PC 16:0_16:1

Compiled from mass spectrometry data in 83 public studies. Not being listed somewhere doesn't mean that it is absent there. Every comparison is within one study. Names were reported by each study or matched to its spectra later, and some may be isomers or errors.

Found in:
blood plasma (Homo sapiens) — 10 studies
liver (Mus musculus) — 6 studies
MDA-MB-231 cells (Homo sapiens) — 3 studies
MIA PaCa-2 cells (Homo sapiens) — 3 studies
heart (Mus musculus) — 3 studies
brain (Mus musculus) — 3 studies
blood plasma (Mus musculus) — 3 studies
hippocampus (Mus musculus) — 3 studies
blood serum (Homo sapiens) — 2 studies
A549 cells (Homo sapiens) — 2 studies
left ventricle (Homo sapiens) — 2 studies
PANC-1 cells (Homo sapiens) — 2 studies
Hep3B cells (Homo sapiens) — 2 studies
ear skin (Mus musculus) — 2 studies
skeletal muscle (Mus musculus) — 2 studies
white adipose tissue (Mus musculus) — 2 studies
feces (Mus musculus) — 2 studies
blood serum (Mus musculus) — 2 studies
bone marrow-derived macrophages (Mus musculus) — 2 studies
basal ganglia (Mus musculus) — 2 studies
cerebellum (Mus musculus) — 2 studies
cerebral cortex (Mus musculus) — 2 studies
hypothalamus (Mus musculus) — 2 studies
medulla (Mus musculus) — 2 studies
midbrain (Mus musculus) — 2 studies
olfactory bulb (Mus musculus) — 2 studies
pons (Mus musculus) — 2 studies
thalamus (Mus musculus) — 2 studies
CD8+ T cells (Mus musculus) — 2 studies
right ventricle (Ovis aries) — 2 studies
bulb (Allium sativum) — 1 study
shoot (Arabidopsis thaliana) — 1 study
1771 cells (Canis lupus familiaris) — 1 study
17CM98 cells (Canis lupus familiaris) — 1 study
Abram cells (Canis lupus familiaris) — 1 study
Angus cells (Canis lupus familiaris) — 1 study
Bliley cells (Canis lupus familiaris) — 1 study
C2 cells (Canis lupus familiaris) — 1 study
CML10C2 cells (Canis lupus familiaris) — 1 study
CML6M cells (Canis lupus familiaris) — 1 study
CMT12 cells (Canis lupus familiaris) — 1 study
CMT27 cells (Canis lupus familiaris) — 1 study
CTAC cells (Canis lupus familiaris) — 1 study
Cindy-HSA cells (Canis lupus familiaris) — 1 study
D17 cells (Canis lupus familiaris) — 1 study
DH82 cells (Canis lupus familiaris) — 1 study
Den-HSA cells (Canis lupus familiaris) — 1 study
Gracie cells (Canis lupus familiaris) — 1 study
HMPOS cells (Canis lupus familiaris) — 1 study
Jones cells (Canis lupus familiaris) — 1 study
Kinsey cells (Canis lupus familiaris) — 1 study
McKinley cells (Canis lupus familiaris) — 1 study
Moresco cells (Canis lupus familiaris) — 1 study
Nike cells (Canis lupus familiaris) — 1 study
OS24 cells (Canis lupus familiaris) — 1 study
OSA8 cells (Canis lupus familiaris) — 1 study
PARKS cells (Canis lupus familiaris) — 1 study
SB cells (Canis lupus familiaris) — 1 study
STSA-1 cells (Canis lupus familiaris) — 1 study
Tyler1 cells (Canis lupus familiaris) — 1 study
Tyler2 cells (Canis lupus familiaris) — 1 study
Yamane cells (Canis lupus familiaris) — 1 study
skeletal muscle (Danio rerio) — 1 study
fruit (Fragaria x ananassa) — 1 study
HEK293 cells (Homo sapiens) — 1 study
iPSC-derived cardiomyocytes (Homo sapiens) — 1 study
tongue (Homo sapiens) — 1 study
dedifferentiated liposarcoma cells (Homo sapiens) — 1 study
bone (Homo sapiens) — 1 study
A375 cells (Homo sapiens) — 1 study
A549 cells (Homo sapiens with Rickettsia parkeri) — 1 study
feces (Homo sapiens) — 1 study
umbilical cord blood plasma (Homo sapiens) — 1 study
HCT116 spheroids (Homo sapiens) — 1 study
HT-29 spheroids (Homo sapiens) — 1 study
aortic valve (Homo sapiens) — 1 study
U2OS cells (Homo sapiens) — 1 study
MCF-7 cells (Homo sapiens) — 1 study
T-47D cells (Homo sapiens) — 1 study
RCC4 cells (Homo sapiens) — 1 study
dorsolateral prefrontal cortex (Homo sapiens) — 1 study
adipocyte spheroids (Homo sapiens) — 1 study
leaf (Lactuca sativa) — 1 study
brain (Mesocricetus auratus) — 1 study
C2C12 cells (Mus musculus) — 1 study
adrenal gland (Mus musculus) — 1 study
brown adipose tissue (Mus musculus) — 1 study
eye (Mus musculus) — 1 study
kidney (Mus musculus) — 1 study
small intestine (Mus musculus) — 1 study
testis (Mus musculus) — 1 study
cecal contents (Mus musculus) — 1 study
cecal contents (Mus musculus with Clostridioides difficile) — 1 study
skin (Mus musculus) — 1 study
retina (Mus musculus) — 1 study
embryonic fibroblasts (Mus musculus) — 1 study
isocortex (Mus musculus) — 1 study
lung (Mus musculus) — 1 study
lung (Mus musculus with Mycobacterium tuberculosis) — 1 study
inguinal adipose tissue (Mus musculus) — 1 study
perigonadal adipose tissue (Mus musculus) — 1 study
KPC cells (Mus musculus) — 1 study
NIH-3T3 cells (Mus musculus) — 1 study
mPDAC1 cells (Mus musculus) — 1 study
pancreatic cancer cells (Mus musculus) — 1 study
cultured cells (Mycoplasma mycoides) — 1 study
white adipose tissue (Myotis lucifugus) — 1 study
leaf (Ocimum basilicum) — 1 study
blood plasma (Rattus norvegicus) — 1 study
optic chiasm (Xenopus laevis) — 1 study
optic tectum (Xenopus laevis) — 1 study

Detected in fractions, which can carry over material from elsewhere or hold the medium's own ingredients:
egg, lipid extract (Apis mellifera) — 1 study
endothelial cells, extracellular vesicles (Mus musculus) — 1 study
NIH-3T3 cells, nucleus (Mus musculus) — 1 study
NIH-3T3 cells, membranes (Mus musculus) — 1 study
skeletal muscle, mitochondria (Mus musculus) — 1 study
blood plasma, lipoprotein fractions (Mus musculus) — 1 study

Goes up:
adipose tissue of wild-caught male Mozambique tilapia from Loskop Dam | pansteatitis vs healthy, in males | 1.7x (n=9)
blood plasma of rats fed a high-fat diet | after meal vs before meal, high-fat diet | 1.6x (n=10)
serum of adult male C57BL/6 mice | deoxycholic acid in drinking water vs plain water, both on chow diet | 2.1x (n=11)
serum of male C57BL/6J mice | switch to low-fat diet after high-fat diet (diet reversal) vs continued high-fat diet | 4.3x (n=6)
serum of female C57BL/6J mice bearing subcutaneous tumors | low-fiber purified diet vs chow, both with anti-PD-1 | 2.3x (n=8)
bone marrow-derived macrophages from male C57BL/6J mice | TLR2 ligand (48 h) vs untreated | 3x (n=4)
bone marrow-derived macrophages from male C57BL/6J mice | TLR4 ligand (48 h) vs untreated | 1.9x (n=4)
bone marrow-derived macrophages from male C57BL/6J mice | TLR7 ligand (48 h) vs untreated | 6x (n=4)
bone marrow-derived macrophages from male C57BL/6J mice | TLR9 ligand (48 h) vs untreated | 6.4x (n=4); this study has 3 more such comparisons
bone marrow-derived macrophages differentiated in culture from C57BL/6J mice | TLR2 ligand (24 h) vs untreated | 1.8x (n=4)
bone marrow-derived macrophages differentiated in culture from C57BL/6J mice | TLR7 ligand (24 h) vs untreated | 2.3x (n=4)
bone marrow-derived macrophages differentiated in culture from C57BL/6J mice | TLR9 ligand (24 h) vs untreated | 2x (n=4)
bone marrow-derived macrophages differentiated in culture from C57BL/6J mice | TLR2 ligand (48 h) vs untreated | 3.1x (n=4); this study has 3 more such comparisons
bone marrow-derived macrophages from C57BL/6J mice | TLR2 ligand (48 h) vs untreated, wild type | 3.4x (n=4)
bone marrow-derived macrophages from C57BL/6J mice | TLR4 ligand (48 h) vs untreated, wild type | 2x (n=4)
bone marrow-derived macrophages from C57BL/6J mice | TLR2 ligand (48 h) vs untreated, TRIF knockout | 2.9x (n=4)
bone marrow-derived macrophages from C57BL/6J mice | TLR3 ligand (48 h) vs untreated, TRIF knockout | 2.4x (n=4)
bone marrow-derived macrophages from C57BL/6J mice | TLR4 ligand (48 h) vs untreated, TRIF knockout | 2.6x (n=3)
bone marrow-derived macrophages from C57BL/6J mice | TLR2 ligand (48 h) vs untreated | 3.2x (n=4)
bone marrow-derived macrophages from C57BL/6J mice | TLR4 ligand (48 h) vs untreated | 2.4x (n=4)
bone marrow-derived macrophages from C57BL/6J mice | TLR7 ligand (48 h) vs untreated | 4.6x (n=4)
bone marrow-derived macrophages from C57BL/6J mice | TLR9 ligand (48 h) vs untreated | 3.9x (n=4)
bone marrow-derived macrophages from C57BL/6J mice | TLR4 ligand (48 h) vs untreated, in MyD88 knockout | 1.8x (n=4)
bone marrow-derived macrophages from C57BL/6J mice, wild-type | TLR4 ligand vs untreated | 3.3x (n=4)
bone marrow-derived macrophages from C57BL/6J mice, wild-type | TLR4 ligand plus interferon-gamma vs untreated | 1.8x (n=4)
bone marrow-derived macrophages from C57BL/6J mice, IFNAR knockout | interferon-gamma vs untreated, in IFNAR knockout cells | 1.7x (n=4)
bone marrow-derived macrophages from C57BL/6J mice, IFNAR knockout | TLR4 ligand vs untreated, in IFNAR knockout cells | 2.1x (n=4)
bone marrow-derived macrophages from C57BL/6J mice, IFNAR knockout | TLR4 ligand plus interferon-gamma vs untreated, in IFNAR knockout cells | 1.7x (n=4)
bone marrow-derived macrophages from mice | LPS plus IFNγ vs untreated | 3.6x (n=4)
brown adipose tissue of 8-10 week old male C57BL/6J mice | Fads2 knockout vs wild type | 1.8x (n=3)
cecal content of cefoperazone-treated adult C57BL/6 mice | 30 h after C. difficile challenge vs before challenge | 3.6x (n=7)
feces of female C57BL/6J mice bearing subcutaneous tumors | high-cellulose purified diet vs low-fiber purified diet, both with anti-PD-1 | 4.8x (n=6)
feces of female C57BL/6J mice bearing subcutaneous tumors | high-cellulose purified diet with 1.9% inulin vs low-fiber purified diet, both with anti-PD-1 | 2.1x (n=6)
hearts of adult male C57BL/6J mice | transverse aortic constriction vs sham, in Pla2g6 wild-type mice | 2.3x (n=4)
lung of adult female BALB/c mice | 12 weeks after Mycobacterium tuberculosis infection vs uninfected | 1.8x (n=5)
KrasG12D; Trp53-null mouse pancreatic ductal adenocarcinoma cells (mPDAC1) cultured in RPMI-1640 | lipid-depleted vs lipid-replete serum, in RPMI | 2x (n=3)
skeletal muscle of 8-10 week old male C57BL/6J mice | Fads2 knockout vs wild type | 1.6x (n=3)

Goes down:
blood plasma of rats fed a high-fat diet vs blood plasma of rats fed a low-fat control diet | high-fat diet vs low-fat control diet, before meal | 5.9x (n=10)
blood plasma of rats fed a high-fat diet vs blood plasma of rats fed a low-fat control diet | high-fat diet vs low-fat control diet, after meal | 2.8x (n=10)
serum of male C57BL/6J mice | high-fat diet vs low-fat diet | 3.3x (n=6)
anterior midshaft tibial cortical bone of human female body donors | skeletonised bone after 219-872 days outdoors vs fresh bone before placement | 17x (n=4)
activated splenic naive CD8+ T cells from male C57BL/6J mice, cultured with anti-CD3, anti-CD28 and IL-2 for 24 h | G6pd knockout vs G6pd control | 8.5x (n=3)
activated splenic CD8+ T cells from mice, cultured 24 h with anti-CD3, anti-CD28 and IL-2 | Pgd knockout vs Pgd flox/flox control | 1.8x (n=3)
feces of female C57BL/6J mice bearing subcutaneous tumors | grain-based chow vs low-fiber purified diet, both with anti-PD-1 | 4.9x (n=6)
hearts of adult male C57BL/6J mice | cardiomyocyte-specific Pla2g6 knockout vs wild type, both after transverse aortic constriction | 1.6x (n=5)
liver of 6-week-old male C57BL/6J mice | Scd1-defective (Scd1 ab-2J) vs wild type | 8.9x (n=5)
liver of pregnant mice at gestational day 17 | LPS (24 h) vs vehicle | quantified only in control 24 h (n=6)
hind leg skeletal muscle of 6-week-old male C57BL/6J mice | Scd1-defective (Scd1 ab-2J) vs wild type | 3.4x (n=5)
white abdominal fat of 6-week-old male C57BL/6J mice | Scd1-defective (Scd1 ab-2J) vs wild type | 11x (n=5)

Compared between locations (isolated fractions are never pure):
brain regions of 92-week-old wild-type C57BL/6N mice | cerebellum vs cerebral cortex | 1.6x lower (n=16)